# Drosophila melanogaster LD44221p (CG11005)

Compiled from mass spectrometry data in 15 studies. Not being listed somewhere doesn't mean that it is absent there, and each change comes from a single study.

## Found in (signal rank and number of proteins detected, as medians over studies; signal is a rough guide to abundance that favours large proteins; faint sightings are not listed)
- embryo  no. 320 of 1600 (1 study)
- head  no. 660 of 5300 (3 studies, 630 to 970)
- S2R+ cells  no. 640 of 4200 (1 study)
- S2 cells (Drosophila melanogaster with Cricket paralysis virus)  no. 580 of 1400 (1 study)
- S2 cells  no. 600 of 1400 (1 study)
- testis  no. 1200 of 5700 (1 study)
- prepupa  no. 2100 of 6900 (1 study)
- male accessory gland  no. 1100 of 1600 (1 study)
- midgut  no. 1400 of 2400 (1 study)

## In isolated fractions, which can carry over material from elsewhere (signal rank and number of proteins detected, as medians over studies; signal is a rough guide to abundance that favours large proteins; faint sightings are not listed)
- L2-4 cells, cytoplasm  no. 340 of 3300 (1 study)
- L2-4 cells, membranes  no. 580 of 3900 (1 study)
- L2-4 cells, soluble nuclear extract  no. 830 of 3800 (1 study)
- Kc167 cells, nucleus  no. 890 of 3600 (1 study)
- L2-4 cells, chromatin  no. 920 of 3400 (1 study)

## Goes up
- P. entomophila infection (6 h) vs uninfected, in dissected guts of adult male Drosophila melanogaster: 2.4-fold (n=5)
- P. entomophila infection (16 h) vs uninfected, in dissected guts of adult male Drosophila melanogaster: 3-fold (n=5)
- P. entomophila infection (16 h) vs uninfected, in dissected guts of adult female Drosophila melanogaster: 3.4-fold (n=5)
- POLγ exonuclease-deficient mtDNA mutator vs tamas wild-type control, in whole third instar Drosophila melanogaster larvae: 1.5-fold (n=4)
- RpS3 heterozygous mutant vs wild type, in wing imaginal discs of third-instar larvae of Drosophila melanogaster: 2.2-fold (n=3)

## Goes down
- additional heterozygous Xrp1 M2-73 mutation vs RpS3 heterozygous mutant alone, in wing imaginal discs of third-instar larvae of Drosophila melanogaster: 2.4-fold (n=3)